Title: Sec16 (Secretory 16, isoform I) in Drosophila melanogaster

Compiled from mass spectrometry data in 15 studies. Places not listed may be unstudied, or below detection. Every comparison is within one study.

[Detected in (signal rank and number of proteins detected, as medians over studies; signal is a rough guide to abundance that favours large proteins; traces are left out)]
male accessory gland [#560 of 1500 (1 study)]
testis [#1200 of 5700 (1 study)]
S2R+ cells [#1200 of 4200 (1 study)]
midgut [#780 of 1400 (1 study)]
prepupa [#1900 of 6900 (1 study)]
larva [#1900 of 5100 (2 studies, 1800 to 1900)]
head [#2000 of 5300 (3 studies, 1800 to 2200)]
whole body [#2100 of 4900 (2 studies, 2000 to 2100)]

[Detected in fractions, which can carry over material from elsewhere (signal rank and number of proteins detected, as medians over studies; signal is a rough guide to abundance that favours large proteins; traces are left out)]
S2 cells, lipid droplets [#890 of 4100 (1 study)]

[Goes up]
Fl(2)d knockdown vs lacZ control knockdown [Drosophila S2R+ cells]: 1.6× (n=4)

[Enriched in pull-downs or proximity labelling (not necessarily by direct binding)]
cytosolic V5-TurboID vs lacZ without TurboID [NeutrAvidin pull-downs of biotinylated proteins from fat body of Drosophila melanogaster larvae 6 h after wing imaginal disc ablation]: 28× (n=3)
cytosolic V5-TurboID vs lacZ without TurboID [NeutrAvidin pull-downs of biotinylated proteins from fat body of Drosophila melanogaster larvae 0 h after wing imaginal disc ablation]: 43× (n=3)
Hrp48-GFP pull-down vs GFP alone [anti-GFP pull-downs from ovaries of transgenic Drosophila melanogaster flies]: quantified only in Hrp48 (n=3)
Vasa-GFP pull-down vs GFP alone [anti-GFP pull-downs from ovaries of transgenic Drosophila melanogaster flies]: quantified only in Vasa (n=3)
MIM-Emerald pull-down vs yw control pull-down [anti-GFP pull-downs from salivary glands of third instar Drosophila melanogaster larvae]: 6.1× (n=4)
Cmb:GFP with GFP nanobody-TurboID vs flies without Cmb:GFP [streptavidin pull-downs from testes lysates of Drosophila expressing GFP nanobody-TurboID]: quantified only in Cmb:GFP (n=3)